Protein abundance in J774A.1 mouse macrophages infected with Mycobacterium smegmatis grown on cholesterol

Mycobacteria inside host macrophages can use cholesterol as a carbon and energy source, and growing Mycobacterium smegmatis in a minimal medium with cholesterol mimics this. Bacteria grown this way alter their cell-wall glycolipids. J774A.1 mouse macrophages were infected with these bacteria, treated with gentamicin after one hour to kill extracellular bacteria, and harvested 12 hours after infection. Only mouse proteins were searched.

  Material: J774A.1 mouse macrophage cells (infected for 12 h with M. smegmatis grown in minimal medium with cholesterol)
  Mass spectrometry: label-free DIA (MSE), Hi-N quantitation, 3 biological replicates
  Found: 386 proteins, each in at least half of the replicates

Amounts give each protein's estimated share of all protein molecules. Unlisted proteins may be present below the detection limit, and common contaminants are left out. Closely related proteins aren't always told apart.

rank	gene	protein name	share (%)
1	Actb/Actg1	Actin, cytoplasmic 1	8.1
2	H4c1	Histone H4	6.5
3	H3-5/H3c1/H3c2/…	Histone H3.3C	2.4
4	H2bc7/H2bc14/H2bc3/…	Histone H2B type 1-F/J/L	1.6
5	Vim/Des/Prph/…	Vimentin	1.5
6	Gapdh	Glyceraldehyde-3-phosphate dehydrogenase	1
7	H1-3/H1-2/H1-6	Histone H1.3	0.99
8	Coro1a/Coro1c	Coronin-1A	0.98
9	Hspa8	Heat shock cognate 71 kDa protein	0.93
10	Eef1a1	Elongation factor 1-alpha 1	0.92
11	Ncl	Nucleolin	0.88
12	Ldha	L-lactate dehydrogenase A chain	0.86
13	Tubb5/Tubb1	Tubulin beta-5 chain	0.82
14	Rps6	Small ribosomal subunit protein eS6	0.8
15	Hspd1	60 kDa heat shock protein, mitochondrial	0.78
16	Rack1	Small ribosomal subunit protein RACK1	0.74
17	Rps8	Small ribosomal subunit protein eS8	0.71
18	Rpl4	Large ribosomal subunit protein uL4	0.69
19	Hsp90ab1	Heat shock protein HSP 90-beta	0.68
20	Plec	Plectin	0.67
21	Rpl19	Large ribosomal subunit protein eL19	0.65
22	Rps14	Small ribosomal subunit protein uS11	0.63
23	Ddx21	Nucleolar RNA helicase 2	0.62
24	Rpl7a	Large ribosomal subunit protein eL8	0.62
25	H1-5	Histone H1.5	0.61
26	Anxa2	Annexin A2	0.61
27	Rps2	Small ribosomal subunit protein uS5	0.59
28	H1-4	Histone H1.4	0.57
29	Rpl18	Large ribosomal subunit protein eL18	0.57
30	Hspa5	Endoplasmic reticulum chaperone BiP	0.56
31	Lmnb1	Lamin-B1	0.55
32	Rps3	Small ribosomal subunit protein uS3	0.54
33	Rps27a/Ubb/Ubc/…	Ubiquitin-ribosomal protein eS31 fusion protein	0.54
34	Rpl7	Large ribosomal subunit protein uL30	0.53
35	Pkm	Pyruvate kinase PKM	0.53
36	Myh9	Myosin-9	0.52
37	Atp5f1b	ATP synthase F(1) complex catalytic subunit beta, mitochondrial	0.51
38	Rpl3	Large ribosomal subunit protein uL3	0.5
39	Rpl18a	Large ribosomal subunit protein eL20	0.5
40	Rpl8	Large ribosomal subunit protein uL2	0.5
41	Eef2	Elongation factor 2	0.49
42	Rpl13a	Large ribosomal subunit protein uL13	0.48
43	Calr	Calreticulin	0.48
44	Rpl12	Large ribosomal subunit protein uL11	0.48
45	Rpl13	Large ribosomal subunit protein eL13	0.46
46	Rpl15	Large ribosomal subunit protein eL15	0.45
47	Atp5pf	ATP synthase peripheral stalk subunit F6, mitochondrial	0.45
48	Anxa5	Annexin A5	0.44
49	Rpl23	Large ribosomal subunit protein uL14	0.44
50	Rpl28	Large ribosomal subunit protein eL28	0.44
51	Rpl17	Large ribosomal subunit protein uL22	0.43
52	Pgam1/Pgam2	Phosphoglycerate mutase 1	0.42
53	Canx	Calnexin	0.42
54	Rps13	Small ribosomal subunit protein uS15	0.41
55	Sptlc1	Serine palmitoyltransferase 1	0.41
56	Rps9	Small ribosomal subunit protein uS4	0.4
57	Rpl10	Large ribosomal subunit protein uL16	0.39
58	Rplp2	Large ribosomal subunit protein P2	0.38
59	Myl12b/Myl9	Myosin regulatory light chain 12B	0.38
60	Rps3a	Small ribosomal subunit protein eS1	0.37
61	Psmd3	26S proteasome non-ATPase regulatory subunit 3	0.37
62	Rac2/Rac1/Rac3	Ras-related C3 botulinum toxin substrate 2	0.36
63	Rpl23a	Large ribosomal subunit protein uL23	0.36
64	Rpl5	Large ribosomal subunit protein uL18	0.35
65	Atp5f1a	ATP synthase F(1) complex subunit alpha, mitochondrial	0.35
66	Slc25a5/Slc25a31	ADP/ATP translocase 2	0.35
67	Tln1	Talin-1	0.34
68	Rpl31	Large ribosomal subunit protein eL31	0.34
69	Pdia3	Protein disulfide-isomerase A3	0.34
70	Rpl27	Large ribosomal subunit protein eL27	0.33
71	Hnrnpa1	Heterogeneous nuclear ribonucleoprotein A1	0.33
72	Ppia	Peptidyl-prolyl cis-trans isomerase A	0.33
73	Cct5	T-complex protein 1 subunit epsilon	0.33
74	Prdx1	Peroxiredoxin-1	0.33
75	Eif3a	Eukaryotic translation initiation factor 3 subunit A	0.32
76	Hspa9	Stress-70 protein, mitochondrial	0.32
77	Rplp0	Large ribosomal subunit protein uL10	0.32
78	Uqcrc1	Cytochrome b-c1 complex subunit 1, mitochondrial	0.32
79	Phb1	Prohibitin 1	0.31
80	Aco2	Aconitate hydratase, mitochondrial	0.31
81	Mkln1	Muskelin	0.31
82	Atp5pd	ATP synthase peripheral stalk subunit d, mitochondrial	0.31
83	Pard3	Partitioning defective 3 homolog	0.31
84	Npm1	Nucleophosmin	0.31
85	Anxa1	Annexin A1	0.3
86	Atp1a1/Atp1a3	Sodium/potassium-transporting ATPase subunit alpha-1	0.3
87	Slc25a3	Solute carrier family 25 member 3	0.3
88	Rpl30	Large ribosomal subunit protein eL30	0.3
89	Rps27/Rps27l	Small ribosomal subunit protein eS27	0.3
90	Atp1a2	Sodium/potassium-transporting ATPase subunit alpha-2	0.3
91	Cyb5a	Cytochrome b5	0.3
92	Ssr1	Translocon-associated protein subunit alpha	0.29
93	Sqstm1	Sequestosome-1	0.29
94	Srsf2	Serine/arginine-rich splicing factor 2	0.29
95	Lcp1	Plastin-2	0.29
96	Rps11	Small ribosomal subunit protein uS17	0.28
97	Rpl14	Large ribosomal subunit protein eL14	0.28
98	Flna	Filamin-A	0.28
99	Anxa3	Annexin A3	0.27
100	Gpr84	G-protein coupled receptor 84	0.27
101	Sema6a	Semaphorin-6A	0.27
102	Atp5pb	ATP synthase peripheral stalk subunit b, mitochondrial	0.27
103	Ddx5	Probable ATP-dependent RNA helicase DDX5	0.26
104	Mdh2	Malate dehydrogenase, mitochondrial	0.26
105	RtcA	RNA 3'-terminal phosphate cyclase	0.26
106	Cntrl	Centriolin	0.26
107	Eno1	Alpha-enolase	0.26
108	Hnrnpu	Heterogeneous nuclear ribonucleoprotein U	0.26
109	Rpl21	Large ribosomal subunit protein eL21	0.26
110	Aldh2	Aldehyde dehydrogenase, mitochondrial	0.26
111	Tubb6	Tubulin beta-6 chain	0.26
112	Rpl22	Large ribosomal subunit protein eL22	0.26
113	Msr1	Macrophage scavenger receptor types I and II	0.25
114	Uqcrc2	Cytochrome b-c1 complex subunit 2, mitochondrial	0.25
115	Rnh1	Ribonuclease inhibitor	0.25
116	Rpl35a	Large ribosomal subunit protein eL33	0.25
117	Rpl9	Large ribosomal subunit protein uL6	0.24
118	Arpc1b	Actin-related protein 2/3 complex subunit 1B	0.24
119	Hsp90b1	Endoplasmin	0.24
120	Vdac1	Non-selective voltage-gated ion channel VDAC1	0.24
121	Cdc37	Hsp90 co-chaperone Cdc37	0.24
122	Rps17	Small ribosomal subunit protein eS17	0.23
123	Eif3c	Eukaryotic translation initiation factor 3 subunit C	0.23
124	Iqgap1	Ras GTPase-activating-like protein IQGAP1	0.23
125	Hspe1	10 kDa heat shock protein, mitochondrial	0.22
126	Hnrnph1/Hnrnph2	Heterogeneous nuclear ribonucleoprotein H	0.22
127	Rps26	Small ribosomal subunit protein eS26	0.22
128	Rpn1	Dolichyl-diphosphooligosaccharide--protein glycosyltransferase subunit 1	0.22
129	Glud1	Glutamate dehydrogenase 1, mitochondrial	0.22
130	Got2	Aspartate aminotransferase, mitochondrial	0.21
131	Cyb5b	Cytochrome b5 type B	0.21
132	Cad	Multifunctional protein CAD	0.21
133	Rps18	Small ribosomal subunit protein uS13	0.21
134	Fbl/Fbll1	rRNA 2'-O-methyltransferase fibrillarin	0.2
135	Rps20	Small ribosomal subunit protein uS10	0.2
136	Eprs1	Bifunctional glutamate/proline--tRNA ligase	0.2
137	Hmgb2	High mobility group protein B2	0.2
138	Lmna	Prelamin-A/C	0.2
139	Rsl1d1	Ribosomal L1 domain-containing protein 1	0.2
140	Gnai2	Guanine nucleotide-binding protein G(i) subunit alpha-2	0.2
141	Aldoa	Fructose-bisphosphate aldolase A	0.2
142	Atp2a1	Sarcoplasmic/endoplasmic reticulum calcium ATPase 1	0.2
143	Srsf1	Serine/arginine-rich splicing factor 1	0.2
144	Nup93	Nuclear pore complex protein Nup93	0.2
145	Msn	Moesin	0.19
146	Eif2s3x/Eif2s3y	Eukaryotic translation initiation factor 2 subunit 3, X-linked	0.19
147	Psmd1	26S proteasome non-ATPase regulatory subunit 1	0.19
148	Tkt	Transketolase	0.19
149	Pa2g4	Proliferation-associated protein 2G4	0.19
150	Shmt2	Serine hydroxymethyltransferase, mitochondrial	0.19
151	Anxa4	Annexin A4	0.19
152	Cct4	T-complex protein 1 subunit delta	0.19
153	Atp2a2	Sarcoplasmic/endoplasmic reticulum calcium ATPase 2	0.19
154	Hsp90aa1	Heat shock protein HSP 90-alpha	0.19
155	Clic1	Chloride intracellular channel protein 1	0.19
156	C1qbp	Complement component 1 Q subcomponent-binding protein_ mitochondrial	0.19
157	Pgd	6-phosphogluconate dehydrogenase, decarboxylating	0.18
158	Rpl34	Large ribosomal subunit protein eL34	0.18
159	Kalrn	Kalirin	0.18
160	Psmc2	26S proteasome regulatory subunit 7	0.18
161	Pgk1	Phosphoglycerate kinase 1	0.18
162	Atp5f1c	ATP synthase F(1) complex subunit gamma, mitochondrial	0.18
163	Atp5po	ATP synthase peripheral stalk subunit OSCP, mitochondrial	0.18
164	P4hb	Protein disulfide-isomerase	0.18
165	Vdac2	Non-selective voltage-gated ion channel VDAC2	0.18
166	Naca	Nascent polypeptide-associated complex subunit alpha, muscle-specific form	0.18
167	Immt	MICOS complex subunit Mic60	0.18
168	Sec22b	Vesicle-trafficking protein SEC22b	0.17
169	Tuba4a/Tuba8	Tubulin alpha-4A chain	0.17
170	Pcbp1	Poly(rC)-binding protein 1	0.17
171	Ybx1/Ybx3/Ybx2	Y-box-binding protein 1	0.17
172	Mtus2	Microtubule-associated tumor suppressor candidate 2 homolog	0.17
173	Pcna	Proliferating cell nuclear antigen	0.17
174	Srsf3	Serine/arginine-rich splicing factor 3	0.17
175	Nop56	Nucleolar protein 56	0.17
176	Cct7	T-complex protein 1 subunit eta	0.17
177	Cltc	Clathrin heavy chain 1	0.17
178	Ctsd	Cathepsin D	0.17
179	Ncf2	Neutrophil cytosol factor 2	0.16
180	Iap	IgE-binding protein	0.16
181	Mpeg1	Macrophage-expressed gene 1 protein	0.16
182	Rpn2	Dolichyl-diphosphooligosaccharide--protein glycosyltransferase subunit 2	0.16
183	Tufm	Elongation factor Tu, mitochondrial	0.16
184	Pcsk6	Proprotein convertase subtilisin/kexin type 6	0.16
185	Cyc1	Cytochrome c1, heme protein, mitochondrial	0.16
186	Tcp1	T-complex protein 1 subunit alpha	0.16
187	Actr3	Actin-related protein 3	0.16
188	Basp1	Brain acid soluble protein 1	0.16
189	Dnaja2	DnaJ homolog subfamily A member 2	0.16
190	Hnrnpa3	Heterogeneous nuclear ribonucleoprotein A3	0.16
191	Ran/Rasl2-9	GTP-binding nuclear protein Ran	0.16
192	Mcm5	DNA replication licensing factor MCM5	0.15
193	Eif2s2	Eukaryotic translation initiation factor 2 subunit 2	0.15
194	Tfrc	Transferrin receptor protein 1	0.15
195	Kif15	Kinesin-like protein KIF15	0.15
196	Hnrnpk	Heterogeneous nuclear ribonucleoprotein K	0.15
197	Vcp	Transitional endoplasmic reticulum ATPase	0.15
198	Bub3	Mitotic checkpoint protein BUB3	0.15
199	Ctsb	Cathepsin B	0.15
200	Ptprc	Receptor-type tyrosine-protein phosphatase C	0.15
201	Rpl27a	Large ribosomal subunit protein uL15	0.15
202	Acta1/Acta2/Actg2/…	Actin, alpha skeletal muscle	0.15
203	Cul5	Cullin-5	0.14
204	Rnps1	RNA-binding protein with serine-rich domain 1	0.14
205	Actr2	Actin-related protein 2	0.14
206	Rpl22l1	Ribosomal protein eL22-like 1	0.14
207	Ep400	E1A-binding protein p400	0.14
208	Dhx15	ATP-dependent RNA helicase DHX15	0.14
209	Copb2	Coatomer subunit beta'	0.14
210	Snd1	Staphylococcal nuclease domain-containing protein 1	0.14
211	Hnrnpm	Heterogeneous nuclear ribonucleoprotein M	0.14
212	Gtpbp4	GTP-binding protein 4	0.14
213	Sptan1	Spectrin alpha chain, non-erythrocytic 1	0.14
214	Dnmt1	DNA (cytosine-5)-methyltransferase 1	0.14
215	Bsg	Basigin	0.13
216	Cdk1/Cdk2/Cdk3	Cyclin-dependent kinase 1	0.13
217	Psmc3	26S proteasome regulatory subunit 6A	0.13
218	Phb2	Prohibitin-2	0.13
219	Rps16	Small ribosomal subunit protein uS9	0.13
220	Dnaja1	DnaJ homolog subfamily A member 1	0.13
221	Dnm3	Dynamin-3	0.12
222	Psmc6	26S proteasome regulatory subunit 10B	0.12
223	Myl1/Myl6b	Myosin light chain 1/3, skeletal muscle isoform	0.12
224	Actn4	Alpha-actinin-4	0.12
225	Upf1	Regulator of nonsense transcripts 1	0.12
226	Eif4a1	Eukaryotic initiation factor 4A-I	0.12
227	Triobp	TRIO and F-actin-binding protein	0.12
228	Usp48	Ubiquitin carboxyl-terminal hydrolase 48	0.12
229	Vapa	Vesicle-associated membrane protein-associated protein A	0.12
230	Rhog/Rhoj	Rho-related GTP-binding protein RhoG	0.11
231	Cfl1	Cofilin-1	0.11
232	Aprt	Adenine phosphoribosyltransferase	0.11
233	Cct8	T-complex protein 1 subunit theta	0.11
234	Mcm2	DNA replication licensing factor MCM2	0.11
235	Dhx9	ATP-dependent RNA helicase A	0.11
236	Pklr	Pyruvate kinase PKLR	0.11
237	Rps4x	Small ribosomal subunit protein eS4	0.11
238	Ywhaz	14-3-3 protein zeta/delta	0.11
239	Rcc2	Protein RCC2	0.11
240	Fh	Fumarate hydratase, mitochondrial	0.11
241	Slc38a2	Sodium-coupled neutral amino acid symporter 2	0.11
242	Hnrnpa2b1	Heterogeneous nuclear ribonucleoproteins A2/B1	0.11
243	Uqcrh	Cytochrome b-c1 complex subunit 6, mitochondrial	0.11
244	Wdr1	WD repeat-containing protein 1	0.1
245	Rps19	Small ribosomal subunit protein eS19	0.1
246	Atp2a3	Sarcoplasmic/endoplasmic reticulum calcium ATPase 3	0.1
247	Dnah3	Dynein axonemal heavy chain 3	0.1
248	Hspa1l	Heat shock 70 kDa protein 1-like	0.1
249	Cct3	T-complex protein 1 subunit gamma	0.1
250	Myl6	Myosin light polypeptide 6	0.1
251	Eif4a3	Eukaryotic initiation factor 4A-III	0.1
252	Eftud2	116 kDa U5 small nuclear ribonucleoprotein component	0.097
253	Fermt3	Fermitin family homolog 3	0.097
254	Myh10	Myosin-10	0.096
255	Nap1l1	Nucleosome assembly protein 1-like 1	0.095
256	Fasn	Fatty acid synthase	0.094
257	Pla2g4a	Cytosolic phospholipase A2	0.092
258	Atp2b1	Plasma membrane calcium-transporting ATPase 1	0.091
259	Cap1	Adenylyl cyclase-associated protein 1	0.091
260	Tnpo1	Transportin-1	0.091
261	Mcm7	DNA replication licensing factor MCM7	0.091
262	Hnrnpf	Heterogeneous nuclear ribonucleoprotein F	0.089
263	Eif2s1	Eukaryotic translation initiation factor 2 subunit 1	0.089
264	Mybbp1a	Myb-binding protein 1A	0.087
265	Unkl	Putative E3 ubiquitin-protein ligase UNKL	0.086
266	Ywhae	14-3-3 protein epsilon	0.085
267	Tuba1c	Tubulin alpha-1C chain	0.085
268	Myh11	Myosin-11	0.084
269	Anxa7	Annexin A7	0.082
270	Cs	Citrate synthase, mitochondrial	0.08
271	Mcm3	DNA replication licensing factor MCM3	0.08
272	Hspa1b/Hspa1a	Heat shock 70 kDa protein 1B	0.079
273	Tmpo	Lamina-associated polypeptide 2, isoforms beta/delta/epsilon/gamma	0.078
274	Timm50	Mitochondrial import inner membrane translocase subunit TIM50	0.078
275	Dync1h1	Cytoplasmic dynein 1 heavy chain 1	0.076
276	Ywhab	14-3-3 protein beta/alpha	0.074
277	Capg	Macrophage-capping protein	0.074
278	Nsd1	Histone-lysine N-methyltransferase, H3 lysine-36 specific	0.074
279	Myh2	Myosin-2	0.073
280	Psmc5	26S proteasome regulatory subunit 8	0.073
281	Eef1akmt1	EEF1A lysine methyltransferase 1	0.073
282	Ehd1	EH domain-containing protein 1	0.072
283	Znf827	Zinc finger protein 827	0.071
284	Arhgdia	Rho GDP-dissociation inhibitor 1	0.07
285	Ahsa1	Activator of 90 kDa heat shock protein ATPase homolog 1	0.069
286	Dlst	Dihydrolipoyllysine-residue succinyltransferase component of 2-oxoglutarate dehydrogenase complex, mitochondrial	0.068
287	Tcirg1	V-type proton ATPase subunit a	0.068
288	Mthfd1l	Monofunctional C1-tetrahydrofolate synthase, mitochondrial	0.067
289	Eif3l	Eukaryotic translation initiation factor 3 subunit L	0.067
290	Acaa1a	3-ketoacyl-CoA thiolase A, peroxisomal	0.066
291	Nefm	Neurofilament medium polypeptide	0.066
292	Atp6v1b2/Atp6v1b1	V-type proton ATPase subunit B, brain isoform	0.066
293	Eif4a2	Eukaryotic initiation factor 4A-II	0.065
294	Banf1	Barrier-to-autointegration factor	0.065
295	Nefh	Neurofilament heavy polypeptide	0.065
296	Hnrnpl	Heterogeneous nuclear ribonucleoprotein L	0.064
297	Samm50	Sorting and assembly machinery component 50 homolog	0.063
298	Gatm	Glycine amidinotransferase, mitochondrial	0.063
299	Myh4	Myosin-4	0.063
300	Eif3d	Eukaryotic translation initiation factor 3 subunit D	0.063
301	Clic4	Chloride intracellular channel protein 4	0.063
302	Adh5	Alcohol dehydrogenase class-3	0.063
303	Cse1l	Exportin-2	0.062
304	Erh	Enhancer of rudimentary homolog	0.06
305	Anxa6	Annexin A6	0.06
306	Abhd12	Lysophosphatidylserine lipase ABHD12	0.06
307	Gart	Trifunctional purine biosynthetic protein adenosine-3	0.06
308	Psmc1	26S proteasome regulatory subunit 4	0.06
309	Ddx1	ATP-dependent RNA helicase DDX1	0.059
310	Ddx17	Probable ATP-dependent RNA helicase DDX17	0.059
311	Ankrd36	Ankyrin repeat domain 36	0.059
312	Hdac1	Histone deacetylase 1	0.059
313	Abcf1	ATP-binding cassette sub-family F member 1	0.059
314	Hnrnpd/Hnrnpdl	Heterogeneous nuclear ribonucleoprotein D0	0.058
315	Trim28	Transcription intermediary factor 1-beta	0.058
316	Hyou1	Hypoxia up-regulated protein 1	0.058
317	Suclg2	Succinate--CoA ligase [GDP-forming] subunit beta, mitochondrial	0.057
318	Cfh	Complement factor H	0.057
319	Csde1	Cold shock domain-containing protein E1	0.057
320	Nop58	Nucleolar protein 58	0.055
321	Por	NADPH--cytochrome P450 reductase	0.055
322	Eif3i	Eukaryotic translation initiation factor 3 subunit I	0.054
323	Tomm6	Mitochondrial import receptor subunit TOM6 homolog	0.054
324	Syncrip	Heterogeneous nuclear ribonucleoprotein Q	0.053
325	Cyb5r1	NADH-cytochrome b5 reductase 1	0.053
326	Blvra	Biliverdin reductase A	0.052
327	Ahnak	AHNAK nucleoprotein (desmoyokin)	0.052
328	Idh3b	Isocitrate dehydrogenase	0.052
329	Cd44	CD44 antigen	0.051
330	Krt8	Keratin, type II cytoskeletal 8	0.051
331	Copa	Coatomer subunit alpha	0.048
332	Psmd2	26S proteasome non-ATPase regulatory subunit 2	0.048
333	Slc25a4	ADP/ATP translocase 1	0.047
334	Dnm2	Dynamin-2	0.047
335	Muc2	Mucin-2	0.045
336	Anxa11	Annexin A11	0.045
337	Srsf6	Serine/arginine-rich splicing factor 6	0.045
338	Adss2	Adenylosuccinate synthetase isozyme 2	0.044
339	Chst14	Carbohydrate sulfotransferase 14	0.044
340	Psmc4	26S proteasome regulatory subunit 6B	0.043
341	Setd2	Histone-lysine N-methyltransferase SETD2	0.043
342	Tars1	Threonine--tRNA ligase 1, cytoplasmic	0.043
343	Pfn1	Profilin-1	0.042
344	Ptpn6	Tyrosine-protein phosphatase non-receptor type 6	0.041
345	Aimp1	Aminoacyl tRNA synthase complex-interacting multifunctional protein 1	0.041
346	Nsun2	RNA cytosine C(5)-methyltransferase NSUN2	0.04
347	Gnai3	Guanine nucleotide-binding protein G(i) subunit alpha-3	0.04
348	Prpf19	Pre-mRNA-processing factor 19	0.04
349	Srrm1	Serine/arginine repetitive matrix protein 1	0.039
350	2010300C02Rik	RIKEN cDNA 2010300C02 gene	0.039
351	Sars1	Serine--tRNA ligase, cytoplasmic	0.038
352	Actr3b	Actin-related protein 3B	0.038
353	Clcc1	Chloride channel CLIC-like protein 1	0.036
354	Epb41l2	Band 4.1-like protein 2	0.035
355	Rps5	Small ribosomal subunit protein uS7	0.034
356	Septin2	Septin-2	0.034
357	Iars1	Isoleucine--tRNA ligase, cytoplasmic	0.034
358	Eef1a2	Elongation factor 1-alpha 2	0.031
359	Ampd3	AMP deaminase 3	0.031
360	Akr1a1	Aldo-keto reductase family 1 member A1	0.03
361	Atp6v1a	V-type proton ATPase catalytic subunit A	0.029
362	Rpl10l	Large ribosomal subunit protein uL16-like	0.027
363	Aldh16a1	Aldehyde dehydrogenase family 16 member A1	0.027
364	Hnrnpc	Heterogeneous nuclear ribonucleoproteins C1/C2	0.025
365	Mthfd1	C-1-tetrahydrofolate synthase, cytoplasmic	0.025
366	Fmnl1	Formin-like protein 1	0.025
367	Metap2	Methionine aminopeptidase 2	0.025
368	Nars1	Asparagine--tRNA ligase, cytoplasmic	0.024
369	Wdr17	WD repeat domain 17	0.024
370	Tpt1	Translationally-controlled tumor protein	0.023
371	Cep112	Centrosomal protein of 112 kDa	0.022
372	Hspa2	Heat shock-related 70 kDa protein 2	0.021
373	Arpc3	Actin-related protein 2/3 complex subunit 3	0.021
374	Akr1b8	Aldose reductase-related protein 2	0.021
375	Lars1	Leucine--tRNA ligase, cytoplasmic	0.02
376	Hk2	Hexokinase-2	0.017
377	Dnaaf9	Dynein axonemal assembly factor 9	0.014
378	Aldoc	Fructose-bisphosphate aldolase C	0.013
379	Ezr	Ezrin	0.013
380	Emd	Emerin	0.011
381	Gcc2	GRIP and coiled-coil domain-containing protein 2	0.011
382	Ptcd3	Small ribosomal subunit protein mS39	0.011
383	Skp1	S-phase kinase-associated protein 1	0.0092
384	Myh7/Myh6/Myh3/…	Myosin-7	0.0091
385	Tubb4a	Tubulin beta-4A chain	0.0082
386	Kif1a	Kinesin-like protein KIF1A	0.0048

The list is led by actin, histones, vimentin and ribosomal proteins. Mitochondrial chaperonin HSP60 and ATP synthase subunits are also among the abundant proteins.